Title: Urine proteome in stage 3 chronic kidney disease compared with healthy adults (human) (rows 1–163 of 326)

Urine from patients with stage 3 chronic kidney disease, whose glomerular filtration rate is moderately reduced, was compared with urine from healthy adults. Equal amounts of urinary protein were digested and quantified by label-free LC-MS/MS.

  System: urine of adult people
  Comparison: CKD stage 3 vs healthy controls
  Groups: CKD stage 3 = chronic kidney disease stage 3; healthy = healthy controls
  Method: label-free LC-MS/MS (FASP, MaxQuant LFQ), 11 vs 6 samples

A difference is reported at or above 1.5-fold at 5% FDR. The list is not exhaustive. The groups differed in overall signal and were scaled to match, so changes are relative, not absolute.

Of 1374 proteins compared, 190 were higher and 136 lower in “CKD stage 3” than in “healthy”.

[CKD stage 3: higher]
F9 [P00740]: 47×; IGKC [A0A087WYL9]: 30×; PDZK1/PDZK1P1 [Q5T2W1]: 30×; RCN1 [Q15293]: 28×; PATJ [Q8NI35]: 28×; IGFBP1 [P08833]: 28×; APOC3 [P02656]: 27×; GSS [P48637]: 27×; CPB2 [Q96IY4]: 24×; DMKN [Q6E0U4]: 24×; CFD [P00746]: 23×; FGG [P02679]: 23×; A2M [P01023]: 22×; ITIH2 [P19823]: 21×; MT2A/MT1G [P02795]: 21×; IGLV2-11 [P01706]: 19×; C3 [P01024]: 18×; TF [P02787]: 18×; CA1 [P00915]: 17×; LTF [P02788]: 17×; APOA2 [P02652]: 15×; LBP [P18428]: 15×.
AFM [P43652]: 15×; SERPINB5 [P36952]: 15×; HBD [P02042]: 15×; IGLV3-10 [A0A075B6K4]: 14×; MFAP5 [Q13361]: 14×; KIF5B/KIF5C/KIF5A [P33176]: 14×; GKN1 [Q9NS71]: 14×; SCG2 [P13521]: 13×; ST13P4/ST13/ST13P5 [Q8IZP2]: 13×; APOA1 [P02647]: 13×; SERPINC1 [P01008]: 13×; COL5A1 [P20908]: 13×; TGOLN2 [O43493]: 12×; FABP6 [P51161]: 12×; APOA4 [P06727]: 12×; SERPINA1 [P01009]: 12×; ALB [P02768]: 11×; C5 [P01031]: 11×; ORM1 [P02763]: 11×; C9 [P02748]: 11×; IGLV1-51 [P01701]: 11×; GCA [P28676]: 10×.
IGLV7-43 [P04211]: 10×; DEFB1 [P60022]: 10×; SLC15A2 [Q16348]: 9.9×; SKP1 [P63208]: 9.8×; CFHR3 [Q02985]: 9.5×; PLCG2 [P16885]: 9.4×; CDH19 [Q9H159]: 8.7×; PARP1 [P09874]: 8.6×; AZGP1 [P25311]: 8.5×; IGLV5-45 [A0A087WSX0]: 8.1×; HPX [P02790]: 8.1×; IGHA1 [P01876]: 8.1×; CD7 [P09564]: 7.8×; HP [P00738]: 7.8×; CNTN2 [Q02246]: 7.8×; IGKV1D-33 [P01593]: 7.7×; C8A [P07357]: 7.7×; GC [P02774]: 7.7×; CFB [P00751]: 7.6×; IGHG1 [A0A087WYE1]: 7.5×; IGLV3-19 [P01714]: 7.5×; A1BG [P04217]: 7.4×.
IGKV2-40/IGKV2D-40 [A0A087WW87]: 7.4×; VPS25 [Q9BRG1]: 7.3×; CNDP1 [Q96KN2]: 7.3×; IGLL5 [A0A087WYR4]: 7.2×; CP [P00450]: 7×; CDC5L [Q99459]: 6.9×; IGLC3/IGLC2 [P0DOY3]: 6.9×; IGLV3-9 [A0A075B6K5]: 6.9×; IGHV3-49 [A0A087WU91]: 6.7×; IGHG3 [P01860]: 6.7×; IGLL5/IGLC1 [B9A064]: 6.5×; IGHV3-30 [P01768]: 6.3×.

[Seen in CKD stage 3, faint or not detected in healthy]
IGLC7 [A0M8Q6]: 11/11 replicates; IGHV4-59 [P01825]: 11/11 replicates; PNLIP [P16233]: 9/11 replicates; BPNT1 [O95861]: 10/11 replicates; ECH1 [Q13011]: 11/11 replicates; ARMH4 [Q86TY3]: 10/11 replicates; LAMA4 [Q16363]: 11/11 replicates; GPLD1 [P80108]: 10/11 replicates.

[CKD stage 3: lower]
MELTF [P08582]: 48×; SUSD2 [Q9UGT4]: 32×; PGC [P20142]: 14×; CADM1 [Q9BY67]: 13×; CDH2 [P19022]: 12×; FCGBP [Q9Y6R7]: 10×; BCAM [P50895]: 9.5×; CILP2 [Q8IUL8]: 8.7×; MAN1A1 [P33908]: 8.2×; ANXA11 [P50995]: 8.1×; RTN4RL2 [Q86UN3]: 8.1×; PCDH12 [Q9NPG4]: 7.7×.
CHL1 [O00533]: 7.4×; SORL1 [Q92673]: 7.1×; CPM [P14384]: 7×; GPC4 [O75487]: 6.8×; HYAL1 [Q12794]: 6.8×; FREM2 [Q5SZK8]: 6.7×; EPHB3 [P54753]: 6.3×; PSAP [P07602]: 6×; THBD [P07204]: 5.9×; PTMA [P06454]: 5.9×; ICAM2 [P13598]: 5.9×; GAS6 [Q14393]: 5.8×.
VMO1 [Q7Z5L0]: 5.7×; GPRC5B [Q9NZH0]: 5.6×; MXRA8 [Q9BRK3]: 5.5×; ACAN [P16112]: 5.5×; AMY1A [P04745]: 5.5×; TACSTD2 [P09758]: 5.4×; NEO1 [Q92859]: 5.4×; PROM1 [O43490]: 5.4×; GRN [P28799]: 5.4×; COL15A1 [P39059]: 5.3×; PLXDC1 [Q8IUK5]: 5.3×; PVR [P15151]: 5.3×.
MIEN1 [Q9BRT3]: 5.2×; DNASE1 [P24855]: 5.1×; GSTM3 [P21266]: 5×; KLK1 [P06870]: 4.9×; NCAM1 [P13591]: 4.9×; PDGFRB [P09619]: 4.9×; KIRREL1 [Q96J84]: 4.8×; EFEMP2 [O95967]: 4.8×; FCGR3B [O75015]: 4.7×; CLEC14A [Q86T13]: 4.6×; CDHR5 [Q9HBB8]: 4.6×; BID [P55957]: 4.5×.
PROM2 [Q8N271]: 4.5×; CEL [P19835]: 4.5×; EGF [P01133]: 4.5×; DCHS1 [Q96JQ0]: 4.5×; CRB2 [Q5IJ48]: 4.5×; NID1 [P14543]: 4.4×; HAVCR2 [Q8TDQ0]: 4.4×; PCDHGC3 [Q9UN70]: 4.4×; CLEC4G [Q6UXB4]: 4.4×; C11orf54 [Q9H0W9]: 4.3×; LTBP4 [Q8N2S1]: 4.2×; TNFRSF14 [Q92956]: 4.2×.
GPR180 [Q86V85]: 4.2×; SDF4 [Q9BRK5]: 4.1×; EHD1 [Q9H4M9]: 4.1×; CD177 [Q8N6Q3]: 4.1×; FOLR1 [P15328]: 4.1×; COL5A3 [P25940]: 4×; TINAGL1 [Q9GZM7]: 4×; C16orf89 [Q6UX73]: 4×; FBLN7 [Q53RD9]: 4×; CD84 [Q9UIB8]: 3.9×; PDCD1LG2 [Q9BQ51]: 3.9×; GP6 [Q9HCN6]: 3.9×.
ADGRL1 [O94910]: 3.9×; ITFG1 [Q8TB96]: 3.9×; BCAN [Q96GW7]: 3.9×; CEACAM8 [P31997]: 3.9×; GOLM1 [Q8NBJ4]: 3.8×.

Plasma proteins rise in the patients' urine, including complement C3, fibrinogen gamma chain, alpha-2-macroglobulin, serotransferrin, apolipoprotein C-III and coagulation factor IX, as expected when more plasma protein crosses the damaged filter. Several membrane and adhesion proteins fall, such as melanotransferrin, SUSD2, CADM1, N-cadherin and BCAM. Control urines were measured in a separate run series from the patient urines, so some differences may be technical.